## Tars2 (Threonine--tRNA ligase, mitochondrial) in Mus musculus

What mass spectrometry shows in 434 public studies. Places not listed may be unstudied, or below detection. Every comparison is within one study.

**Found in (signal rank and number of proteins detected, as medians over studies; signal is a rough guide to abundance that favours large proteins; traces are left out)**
  NSC-34 cells — no. 460 of 6300 (1 study)
  KP-1 cells — no. 520 of 3600 (1 study)
  KPK cells — no. 600 of 3700 (1 study)
  colon epithelium (Mus musculus with Citrobacter rodentium) — no. 930 of 6300 (1 study)
  spinal cord macrophages — no. 1100 of 8400 (1 study)
  MIN6 cells — no. 1200 of 8300 (1 study)
  B16-F10 cells — no. 1200 of 7400 (1 study)
  heart left ventricle — no. 970 of 4600 (4 studies, 750 to 1600)
  cardiomyocytes — no. 910 of 3900 (2 studies, 740 to 1100)
  mIMCD-3 cells — no. 1100 of 5100 (2 studies, 1000 to 1100)
  kidney tubules — no. 1200 of 6100 (2 studies, 1100 to 1300)
  N9 microglia — no. 1300 of 6300 (1 study)
  GT1-7 cells — no. 1200 of 4200 (1 study)
  spinal cord neural stem cells — no. 1400 of 5400 (1 study)
  left ventricle — no. 1400 of 4800 (5 studies, 900 to 1600)
  MH22a cells — no. 1600 of 6300 (1 study)
  iKras PDAC cells — no. 1500 of 5100 (1 study)
  induced regulatory T cells — no. 1300 of 3800 (1 study)
  immortalized macrophages — no. 1500 of 4900 (1 study)
  RAW264.7 cells — no. 1500 of 5300 (3 studies, 1400 to 1900)
  BMA3.1A7 cells — no. 1600 of 5500 (1 study)
  cortical astrocytes — no. 1800 of 6500 (1 study)
  B cells — no. 1700 of 6000 (3 studies, 990 to 2700)
  colon epithelial cells — no. 1500 of 4700 (5 studies, 1100 to 2900)
  naive CD4+ T cells — no. 1400 of 4200 (2 studies, 980 to 1800)
  activated CD4+ T cells — no. 1500 of 4600 (2 studies, 1100 to 1900)
  diaphragm — no. 1700 of 6100 (1 study)
  ileum — no. 1700 of 6100 (1 study)
  subcutaneous white adipose tissue — no. 1800 of 6100 (3 studies, 490 to 3500)
  AML cells — no. 1700 of 5600 (1 study)
  right ventricle — no. 1600 of 4900 (3 studies, 1400 to 1700)
  hepatocytes — no. 1900 of 6600 (3 studies, 1600 to 2600)
  distal colon — no. 1800 of 6000 (1 study)
  proximal colon — no. 1800 of 5900 (1 study)
  Neuro-2a cells — no. 2000 of 6900 (3 studies, 1600 to 2700)
  fetal liver HSPCs — no. 1500 of 3800 (1 study)
  intestine — no. 1600 of 4500 (3 studies, 1400 to 3300)
  primary neurons — no. 2300 of 9200 (1 study)
  brown adipose tissue — no. 1700 of 4600 (9 studies, middle half 1100 to 2300)
  LM3 cells — no. 1900 of 5800 (1 study)
  neuroblastoma tumor — no. 2300 of 8200 (2 studies, 780 to 3700)
  retina — no. 2100 of 7300 (3 studies, 620 to 2400)
  spermatogonia — no. 1900 of 5900 (2 studies, 1500 to 2300)
  intestinal organoids — no. 1800 of 5300 (2 studies, 1500 to 2100)
  Ba/F3 cells — no. 1800 of 5300 (2 studies, 1600 to 2000)
  IMG microglial cells — no. 2200 of 7700 (2 studies, 2000 to 2500)
  left atrium — no. 1800 of 5300 (2 studies, 1400 to 2200)
  blood progenitor cells — no. 2400 of 8300 (1 study)
  thalamus — no. 2400 of 8800 (1 study)
  gastric epithelial cells — no. 1700 of 4400 (1 study)
  embryo head — no. 2300 of 7400 (1 study)
  heart — no. 1700 of 4200 (25 studies, middle half 1300 to 2300)
  lymph node T cells — no. 2200 of 7000 (1 study)
  BV-2 cells — no. 2100 of 6100 (4 studies, 1200 to 3800)
  pancreas — no. 2300 of 7400 (2 studies, 2200 to 2500)
  right atrium — no. 2000 of 5500 (2 studies, 1600 to 2400)
  bone marrow — no. 2400 of 7600 (2 studies, 2100 to 2700)
  spinal cord stem cell cultures — no. 1900 of 4900 (1 study)
  Th17 cells — no. 2100 of 6000 (1 study)
  podocytes — no. 2400 of 7400 (1 study)
  gastruloids — no. 2000 of 5000 (1 study)
  marginal zone B cells — no. 2000 of 4900 (1 study)
  splenic marginal zone B cells — no. 2000 of 4900 (1 study)
  midbrain — no. 2000 of 5100 (1 study)
  hematopoietic progenitor cells — no. 2300 of 6600 (1 study)
  epididymal white adipose tissue — no. 2400 of 6700 (2 studies, 1800 to 2900)
  spleen B cells — no. 2200 of 5900 (2 studies, 2200 to 2300)
  immortalized bone marrow-derived macrophages — no. 2100 of 5100 (3 studies, 1400 to 2100)
  small intestine epithelium — no. 1900 of 4200 (2 studies, 1700 to 2100)
  round spermatids — no. 2500 of 7000 (1 study)
  C2C12 cells — no. 2500 of 7200 (1 study)
  cultured hippocampal neurons — no. 2000 of 4400 (1 study)
  pluripotent stem cells — no. 2500 of 7000 (1 study)
  heart infarct border zone — no. 1600 of 2900 (1 study)
  fibroblasts — no. 2400 of 6400 (2 studies, 1900 to 3000)
  preCFU-E bone marrow progenitors — no. 2000 of 4400 (1 study)
  CD4+ T cells — no. 2600 of 7100 (7 studies, 1700 to 3900)
  naive CD8+ T cells — no. 2100 of 4700 (2 studies, 1900 to 2400)
  bEnd.3 cells — no. 2300 of 5300 (2 studies, 2200 to 2400)
  embryonic fibroblasts — no. 2600 of 6800 (14 studies, middle half 2400 to 3200)
  colon — no. 2800 of 8200 (4 studies, 1500 to 3800)
  adipose tissue — no. 2500 of 6500 (1 study)
  J774A.1 cells — no. 2400 of 5900 (1 study)
  activated B cells — no. 2900 of 7800 (2 studies, 2800 to 3000)
  hepatoma cells — no. 3000 of 8600 (1 study)
  T-cell blasts — no. 2100 of 4100 (1 study)
  liver — no. 2400 of 5400 (60 studies, middle half 2000 to 2700)
  blastocyst — no. 2400 of 5200 (2 studies, 2300 to 2500)
  pericytes — no. 2300 of 5000 (1 study)
  Hepa 1-6 cells — no. 2600 of 6100 (2 studies, 2500 to 2700)
  embryonic stem cells — no. 2400 of 5500 (18 studies, middle half 1900 to 2800)
  colon (Mus musculus with Citrobacter rodentium) — no. 2300 of 4700 (1 study)
  prefrontal cortex — no. 2600 of 6200 (3 studies, 2000 to 2600)
  kidney — no. 2500 of 5800 (18 studies, middle half 2100 to 3000)
  testis — no. 2700 of 6600 (6 studies, 2300 to 3400)
  MEF cells — no. 2400 of 5100 (1 study)
  activated splenocytes — no. 2400 of 5000 (1 study)
  gonadal white adipocytes — no. 2900 of 7600 (1 study)
  intestinal epithelial cells — no. 2900 of 7300 (1 study)
  quadriceps muscle — no. 2300 of 4700 (2 studies, 2000 to 2700)
  glomerulus — no. 2400 of 5100 (2 studies, 2000 to 2900)
  B16 cells — no. 2500 of 5600 (1 study)
  cancer-associated fibroblasts — no. 2500 of 5500 (1 study)
  kidney medullary cells — no. 2200 of 4200 (1 study)
  stomach — no. 3000 of 7700 (3 studies, 2600 to 4500)
  aorta — no. 2300 of 4600 (2 studies, 2000 to 2700)
  hippocampal neurons — no. 2900 of 7300 (2 studies, 2900 to 3000)
  Y1 cells — no. 2000 of 3400 (1 study)
  cerebral cortex — no. 2900 of 6800 (5 studies, 2400 to 3900)
  jejunum — no. 2600 of 5400 (3 studies, 2500 to 2800)
  embryo — no. 2600 of 5700 (1 study)
  ovary — no. 3000 of 6900 (2 studies, 2800 to 3100)
  Th2 cells — no. 3000 of 7200 (2 studies)
  primary myoblasts — no. 2500 of 5000 (2 studies, 1700 to 3300)
  late 1-cell embryo — no. 2600 of 5200 (2 studies)
  thoracic aorta — no. 3200 of 7900 (1 study)
  striatum — no. 2700 of 5700 (7 studies, 1900 to 4200)
  hippocampus — no. 2700 of 5400 (18 studies, middle half 2500 to 3300)
  somites — no. 3200 of 7500 (1 study)
  preMegE bone marrow progenitors — no. 2400 of 4200 (1 study)
  NIH-3T3 cells — no. 2800 of 5700 (5 studies, 1500 to 4200)
  T cells — no. 3100 of 6800 (2 studies, 2000 to 4100)
  tenocytes — no. 3000 of 6200 (1 study)
  anterior presomitic mesoderm — no. 3300 of 7500 (1 study)
  bone marrow-derived macrophages — no. 3000 of 6200 (7 studies, 1300 to 4300)
  mini-oocytes — no. 3000 of 6000 (1 study)
  soleus muscle — no. 2700 of 4900 (4 studies, 1700 to 3200)
  bone marrow inflammatory monocytes — no. 3100 of 6700 (1 study)
  small cell lung cancer cells — no. 2900 of 5700 (1 study)
  large intestine — no. 3300 of 7300 (1 study)
  CD8+ T cells — no. 3200 of 6700 (11 studies, middle half 2600 to 3900)
  spleen — no. 3400 of 7800 (8 studies, middle half 2900 to 3700)
  astrocytes — no. 3200 of 6800 (2 studies, 2800 to 3600)
  preosteoclasts — no. 2900 of 5600 (1 study)
  brain — no. 3000 of 6000 (23 studies, middle half 2600 to 3700)
  cytotoxic T cells — no. 3200 of 6600 (5 studies, 2400 to 3900)
  osteoclasts — no. 2300 of 3400 (1 study)
  intestinal crypts — no. 2500 of 4100 (1 study)
  small intestine — no. 3300 of 6900 (1 study)
  dorsal root ganglion — no. 3500 of 7900 (3 studies, 2900 to 3800)
  cerebellum — no. 3300 of 6700 (4 studies, 2200 to 4500)
  LLC cells — no. 3000 of 5500 (1 study)
  sperm — no. 2800 of 4700 (2 studies, 2500 to 3000)
  splenic red pulp macrophages — no. 3200 of 6400 (1 study)
  lineage-negative bone marrow cells — no. 2600 of 4000 (1 study)
  skeletal muscle — no. 2500 of 3800 (3 studies, 1800 to 3700)
  microglia — no. 3200 of 6100 (6 studies, 1000 to 6200)
  cortical cultures — no. 2600 of 4200 (1 study)
  full-grown oocytes — no. 2600 of 4200 (1 study)
  lung adenocarcinoma cells — no. 3000 of 5500 (1 study)
  posterior presomitic mesoderm — no. 3500 of 7400 (1 study)
  nucleus accumbens — no. 3000 of 5400 (1 study)
  pancreatic cancer cells — no. 3500 of 7100 (1 study)
  visceral adipose tissue — no. 3900 of 8700 (1 study)
  NCU10K cells — no. 2500 of 3600 (1 study)
  AML12 cells — no. 3200 of 5800 (2 studies, 2700 to 3700)
  dentate gyrus — no. 2900 of 4700 (1 study)
  cortical cultures (Mus musculus with Human alphaherpesvirus 1) — no. 2700 of 4100 (1 study)
  bone marrow monocytes — no. 2700 of 4100 (1 study)
  subcutaneous adipose tissue — no. 4000 of 8700 (1 study)
  reprogrammed hepatocytes — no. 2600 of 3800 (1 study)
  gonadal adipose tissue — no. 3400 of 6400 (1 study)
  pancreatic epithelial cells — no. 3200 of 5400 (1 study)
  head — no. 3300 of 5800 (1 study)
  CGR8 cells — no. 3400 of 6000 (1 study)
  MutuDC cells — no. 3500 of 6400 (1 study)
  MII oocytes — no. 3200 of 5200 (2 studies, 3000 to 3300)
  Pfa1 cells — no. 2800 of 4100 (1 study)
  spermatocytes — no. 3700 of 7000 (1 study)
  cortical neurons — no. 3700 of 6900 (3 studies, 3700 to 4300)
  peritoneal macrophages — no. 3700 of 6800 (1 study)
  paw skin — no. 3800 of 6900 (2 studies, 3600 to 4000)
  ML-1 cells — no. 3800 of 7000 (1 study)
  mast cells — no. 3700 of 6600 (1 study)
  glomeruli — no. 4600 of 9700 (1 study)
  thymus — no. 4200 of 7900 (2 studies, 3500 to 4800)
  Paneth cells — no. 3200 of 4600 (1 study)
  brain endothelial cells — no. 3800 of 6400 (2 studies, 3500 to 4100)
  Hoxb8 progenitor cells — no. 3300 of 4800 (1 study)
  γδT17 cells — no. 3800 of 6100 (1 study)
  lung tumor — no. 3700 of 5500 (1 study)
  pancreatic islets — no. 4600 of 8500 (2 studies)
  lung — no. 4400 of 7400 (8 studies, middle half 3300 to 5500)
  cultured microglia — no. 4300 of 7000 (1 study)
  hypothalamus — no. 4200 of 6700 (4 studies, 3300 to 4700)
  sciatic nerve — no. 4300 of 7000 (3 studies, 4100 to 4400)
  forebrain — no. 4500 of 7600 (1 study)
  lung fibroblasts — no. 4400 of 7100 (1 study)
  neural retina — no. 4200 of 6200 (2 studies, 3700 to 4600)
  cardiac outflow tract — no. 4300 of 6200 (1 study)
  kidney glomerulus — no. 5600 of 8800 (1 study)

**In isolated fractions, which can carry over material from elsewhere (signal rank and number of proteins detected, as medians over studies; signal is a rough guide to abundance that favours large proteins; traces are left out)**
  brown adipose tissue, mitochondria — no. 480 of 4300 (1 study)
  brown adipocytes, mitochondria — no. 550 of 3200 (1 study)
  heart, mitochondria — no. 550 of 3000 (1 study)
  heart left ventricle, soluble fraction — no. 910 of 3800 (1 study)
  retina, membranes — no. 1100 of 4200 (1 study)
  mesothelial cells, membranes — no. 1300 of 6000 (1 study)
  brain, membranes — no. 1200 of 3900 (1 study)
  small intestinal epithelial cells, membranes — no. 1500 of 6400 (1 study)
  cerebral cortex, synaptoneurosomes — no. 1900 of 8600 (1 study)
  liver, cytoplasm — no. 1800 of 6600 (1 study)
  bone marrow, membranes — no. 2300 of 8500 (1 study)

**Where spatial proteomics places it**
  mitochondrion — cortical neurons, liver, E14TG2a cells

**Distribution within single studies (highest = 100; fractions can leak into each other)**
  left ventricle 100, right ventricle 98, left atrium 49, right atrium 45
  late 1-cell embryo 100, blastocyst 83, 8-cell embryo 55, MII oocytes 42, down to morula 24
  BV-2 cells 100, microglia 17, cultured microglia 11
  heart 100, spleen 82, bone marrow 80, brain 78, down to lung 45
  fractions of neural stem cells: nucleus 100, whole 40, cytosol 35
  fractions of 4T1 cells: motile vesicles 100, blebbisomes 85, 2800 g pellet 37, large extracellular vesicles 12, down to small extracellular vesicles 2

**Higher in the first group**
  B cells purified from lymph nodes of adult C57BL/6 mice; anti-IgM + anti-CD40 + IL-4 (40 h) vs naive: 1.8-fold (n=3)
  B cells purified from lymph nodes of adult C57BL/6 mice; anti-IgM + IL-4 (40 h) vs naive: 1.6-fold (n=3)
  single pre-implantation mouse embryos; FOXO inhibitor vs none, both under mTOR inhibitor for 5 days: 1.6-fold (n=4)
  flow-sorted bone marrow neutrophils of adult mice; Candida albicans infection (5 days) vs PBS injection: quantified only in C. albicans infected (n=3)
  brown adipose tissue of mice; 12 weeks high-fat diet vs chow diet, in wild type: 1.4-fold (n=4)
  decellularized extracellular matrix of colon from mice; DSS colitis day 80 vs healthy: 5.2-fold (n=5)
  mouse embryonic fibroblasts and early iPSC colonies during reprogramming with Yamanaka factors; CYLD-deficient vs wild-type, day 4 of reprogramming: 1.6-fold (n=3)
  mouse embryonic fibroblasts and early iPSC colonies during reprogramming with Yamanaka factors; day 3 vs day 0 of reprogramming, wild-type: 2.7-fold (n=3)
  mouse embryonic fibroblasts and early iPSC colonies during reprogramming with Yamanaka factors; day 3 vs day 0 of reprogramming, CYLD-deficient: 1.9-fold (n=3)
  immortalized mouse embryonic fibroblasts; Clpp knockout plus Lonp1 knockdown vs control: 1.7-fold (n=3)
  immortalized mouse embryonic fibroblasts; Lonp1 siRNA knockdown vs non-targeting siRNA, both in Clpp knockout cells: quantified only in CLPP KO + LONP1 KD (n=3)
  gastrocnemius muscle of adult male mice; COX10 knockout vs wild type: 1.7-fold (n=3)
  Percoll-purified mitochondria from hearts of mice; Polrmt knockout vs control: 1.6-fold (n=9)
  Percoll-purified mitochondria from hearts of mice; Tfam knockout vs control: 1.5-fold (n=2)
  kidney of C57BL/6J mice; 4 weeks vs 1 week of age: 1.8-fold (n=10)
  mouse oocytes and preimplantation embryos; late 1-cell embryo vs MII oocyte: 2.4-fold (n=3)
  mitochondria isolated from liver of adult C3H/HeJ mice; DEN-induced tumor vs saline-treated liver: 1.8-fold (n=8)
  liver of mice; liver-specific Lonp1 knockout vs wild type: 3.3-fold (n=3)
  allograft tumors of mouse melanoma cells grown in C57BL/6 mice; Ndufs4 knockout vs non-targeting control: 1.4-fold (n=4)
  mouse NIH/3T3 fibroblasts; cycloheximide vs control: 2.6-fold (n=4)
  sorted male germ cells from mouse testis; zygotene vs leptotene spermatocytes: 2.1-fold (n=3)
  subcutaneous white adipose tissue of male C57BL/6J mice; cold (5 °C) vs thermoneutral (30 °C), 3 weeks: 1.9-fold (n=5)
  white adipose tissue of mice; 5% protein vs 20% protein diet, both high-carbohydrate, wild type: 2.1-fold (n=4)

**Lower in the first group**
  in vitro activated cytotoxic T lymphocytes from mouse, maintained in IL-2; Usp30 knockout vs wild type, IL-2 maintained: 3.1-fold (n=4)
  in vitro activated cytotoxic T lymphocytes from mouse, maintained in IL-2; Usp30 knockout vs wild type, both restimulated with anti-CD3 for 4.5 h: 3.3-fold (n=4)
  in vitro activated cytotoxic T lymphocytes from mouse, maintained in IL-2; Usp30 knockout vs wild type, both restimulated with anti-CD3 for 4.5 h plus cycloheximide: 4.4-fold (n=4)
  immortalized mouse embryonic fibroblasts; Clpp knockout vs control, both with non-targeting siRNA: quantified only in control (n=3)
  immortalized mouse embryonic fibroblasts; Lonp1 siRNA knockdown (48 h) vs non-targeting siRNA: quantified only in control (n=3)
  mouse embryonic stem cell-derived gastruloids; 48 h vs 0 h: 2-fold (n=3)
  mouse embryonic stem cell-derived gastruloids; 72 h vs 0 h: 1.7-fold (n=3)
  immortalized bone-marrow-derived macrophages from mice; Pam3CSK4 priming then transfected Kdo2-lipid A vs untreated: 1.7-fold (n=3)
  immortalized bone-marrow-derived macrophages from mice; Pam3CSK4 priming then transfected lipid IVa vs untreated: 2-fold (n=3)
  quiescent primary lung fibroblasts from mice, grown to confluence in culture; 32 °C vs 37 °C, both in 350 mOsm/l medium: 1.3-fold (n=2)
  Meis1/Hoxa9-transformed mouse leukemic cells; TUT4/7 inhibitor 2266 vs DMSO vehicle: 1.6-fold (n=4)
  oocytes isolated from mouse ovaries; postnatal day 5 vs day 2: 2.2-fold (n=6)
  oocytes isolated from mouse ovaries; postnatal day 15 vs day 10: 2.3-fold (n=6)
  right ventricle of mice; Pkp2 conditional knockout vs control: 1.5-fold (n=5)

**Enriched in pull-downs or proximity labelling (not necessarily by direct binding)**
  biotin-poly-dG (15-mer) pull-downs from brain lysate of 16-week-old C57BL/6J mice vs biotin-poly-dA (15-mer) pull-downs from brain lysate of 16-week-old C57BL/6J mice; poly-dG pull-down vs poly-dA pull-down: 43-fold (n=2)
  lysates of differentiated mouse CAD cells; NET RNA probe pull-down vs FLUC RNA probe pull-down: 4-fold (n=4)
  lysates of differentiated mouse CAD cells; TRAK RNA probe pull-down vs FLUC RNA probe pull-down: 3.4-fold (n=4)
  lysates of differentiated mouse Neuro-2a cells; NET RNA probe pull-down vs FLUC RNA probe pull-down: 5.2-fold (n=4)
  lysates of differentiated mouse Neuro-2a cells; TRAK RNA probe pull-down vs FLUC RNA probe pull-down: 3.9-fold (n=4)
  streptavidin pull-downs of TurboID-biotinylated proteins from mouse N2a neuroblastoma cells stably expressing TurboID, labelled with 50 µM biotin for 30 min; BIN1 isoform 1-TurboID vs cytosolic TurboID proximity labeling: 2-fold (n=3)
  antibody-guided proximity-labeling pull-downs from mouse RAW264.7 macrophage cells; SSBP1 antibody vs PABPC1 antibody: 3.2-fold (n=3)
  sciatic nerve axoplasm of mice, pulled down with biotinylated RNA; B2 SINE 3' fragment RNA pull-down vs biotin-only pull-down: 2.3-fold (n=3)

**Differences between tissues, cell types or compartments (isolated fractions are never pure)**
  extracellular vesicles from mouse 4T1 breast cancer cells; MoVes vs small EVs: 55-fold higher (n=3)
  extracellular vesicles from mouse 4T1 breast cancer cells; MoVes vs large EVs: 7-fold higher (n=3)
  Mus musculus; kidney vs brain: 1.3-fold higher (n=2)
  Mus musculus nuclear extract; kidney vs liver, ZT4: 1.6-fold lower (n=3)
  heart tissue of mice; left atrium vs left ventricle: 1.9-fold lower (n=3)
  Mus musculus; liver vs brain: 1.4-fold higher (n=2)
  Mus musculus nuclear extract; lung vs liver, ZT7: 2.5-fold lower (n=3)
  Mus musculus nuclear extract; lung vs liver, ZT10: 3.7-fold lower (n=3)
  mouse neural stem cells; nucleus vs whole cell input: 2.4-fold higher (n=4)
  mouse neural stem cells; nucleus vs cytosol: 2.8-fold higher (n=4)
  heart tissue of mice; right atrium vs right ventricle: 2.2-fold lower (n=3)
  Mus musculus T-cell blasts; exosomes vs parental cell lysate: 15-fold lower (n=3)
  Mus musculus T-cell blasts; TIS vs parental cell lysate: 5.9-fold lower (n=3)